**CELE_T07D3.9 (HotDog ACOT-type domain-containing protein) in Caenorhabditis elegans**

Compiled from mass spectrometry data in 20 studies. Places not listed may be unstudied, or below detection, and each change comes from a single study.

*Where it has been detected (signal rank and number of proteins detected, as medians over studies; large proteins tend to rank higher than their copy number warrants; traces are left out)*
whole animal [rank 1400 of 4700 (4 studies, 1200 to 2000)]
whole organism [rank 1700 of 4100 (6 studies, 1200 to 2300)]
intestine [rank 1300 of 2100 (1 study)]
young adult [rank 2400 of 5200 (2 studies, 2100 to 2800)]
whole body [rank 2500 of 5100 (4 studies, 990 to 3400)]

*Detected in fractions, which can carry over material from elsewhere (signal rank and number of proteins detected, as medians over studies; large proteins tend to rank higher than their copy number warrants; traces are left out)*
whole animal, insoluble fraction [rank 710 of 3900 (1 study)]

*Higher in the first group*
added Sip1 vs no added chaperone — insoluble fraction of lysate from non-synchronized hsp-17 deletion Caenorhabditis elegans heated at 37 °C — 6.7-fold (n=4)

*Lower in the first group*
day 6 vs day 0, wild type — insoluble protein aggregates from Caenorhabditis elegans — 1.8-fold (n=3)
ufd-3 mutant vs wild type — whole Caenorhabditis elegans worms — 2.1-fold (n=3)
added Hsp17 vs no added chaperone — soluble fraction of lysate from non-synchronized hsp-17 deletion Caenorhabditis elegans heated at 37 °C — 3.4-fold (n=4)
added Sip1 vs no added chaperone — soluble fraction of lysate from non-synchronized hsp-17 deletion Caenorhabditis elegans heated at 37 °C — 8.7-fold (n=4)
tif-1A RNAi vs control RNAi at adult day 12 — whole adult Caenorhabditis elegans worms fed E. coli HT115 — 1.8-fold (n=5)
ncl-1 RNAi vs control RNAi at adult day 6 — whole adult Caenorhabditis elegans worms fed E. coli HT115 — 1.6-fold (n=5)

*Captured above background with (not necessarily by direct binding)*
Hsp16.2 pull-down vs pre-immune serum control, at 20 °C — antiserum co-immunoprecipitations from lysate of mixed-stage Caenorhabditis elegans worms — 2.2-fold (n=3)
TurboID::PRG-1 pull-down vs TurboID::PIE-1 3'UTR control — TurboID proximity-labelling pull-downs from adult Caenorhabditis elegans — 3.8-fold (n=3)

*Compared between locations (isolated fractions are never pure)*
gonad vs intestine, single-worm tissue — Caenorhabditis elegans — quantified only in intestine, 1 worm (n=6)
gonad vs intestine — Caenorhabditis elegans — 26-fold lower (n=3)